## PCBP2, Poly(rC) binding protein 2 in Sus scrofa [A0A5G2QVL8]

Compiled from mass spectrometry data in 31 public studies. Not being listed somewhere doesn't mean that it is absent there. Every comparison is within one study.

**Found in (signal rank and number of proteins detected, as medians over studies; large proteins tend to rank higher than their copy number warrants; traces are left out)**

- pancreatic ductal organoids; no. 120 of 8300 (1 study)
- pancreas; no. 200 of 6500 (2 studies, 170 to 220)
- pituitary gland; no. 280 of 6400 (1 study)
- longissimus dorsi muscle; no. 270 of 5100 (1 study)
- lung; no. 250 of 4200 (2 studies, 170 to 330)
- heart; no. 230 of 2400 (1 study)
- duodenum; no. 290 of 3500 (1 study)
- proximal colon; no. 330 of 3500 (1 study)
- cerebral cortex; no. 380 of 4600 (1 study)
- cecum; no. 330 of 3500 (1 study)
- peripheral blood mononuclear cells; no. 300 of 2800 (1 study)
- jejunum (Sus scrofa domesticus with Porcine epidemic diarrhea virus); no. 220 of 1300 (1 study)
- airway leukocytes; no. 310 of 2400 (1 study)
- caudate nucleus; no. 470 of 5100 (1 study)
- artery; no. 340 of 2100 (1 study)
- lung lower lobe; no. 440 of 3200 (1 study)
- lung upper lobe; no. 450 of 2900 (1 study)
- stomach pylorus; no. 470 of 3000 (1 study)
- jejunum; no. 530 of 3500 (1 study)
- jejunum; no. 350 of 1300 (1 study)
- lung; no. 660 of 4600 (1 study)
- ileum; no. 590 of 3300 (1 study)
- liver; no. 640 of 3700 (2 studies, 370 to 910)
- skeletal muscle; no. 580 of 3000 (1 study)
- granulosa cells; no. 650 of 3700 (2 studies, 500 to 790)
- left ventricle; no. 810 of 5000 (1 study)
- breast; no. 600 of 2200 (1 study)
- right atrium; no. 960 of 5200 (1 study)
- left atrium; no. 980 of 5200 (1 study)
- right ventricle; no. 960 of 5000 (1 study)
- distal colon; no. 830 of 3200 (1 study)
- oocytes; no. 640 of 1700 (1 study)
- heart left ventricle; no. 780 of 2400 (2 studies, 750 to 800)
- endometrium; no. 1200 of 5100 (1 study)
- stomach fundus; no. 960 of 2400 (1 study)
- anterior pituitary cells; no. 1700 of 6400 (1 study)
- kidney; no. 1300 of 3300 (1 study)
- heart; no. 950 of 1400 (1 study)

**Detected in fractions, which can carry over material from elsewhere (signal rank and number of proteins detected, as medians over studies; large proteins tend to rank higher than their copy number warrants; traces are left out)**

- stomach, decellularized extracellular matrix; no. 85 of 660 (1 study)
- small intestine, decellularized extracellular matrix; no. 140 of 730 (1 study)
- artery, decellularized extracellular matrix; no. 280 of 2400 (1 study)
- heart, extracellular matrix; no. 140 of 530 (1 study)
- liver, microsomes; no. 390 of 1800 (1 study)

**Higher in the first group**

- PEDV infection vs uninfected control — jejunum of 7-day-old piglets — 1.6-fold (n=7)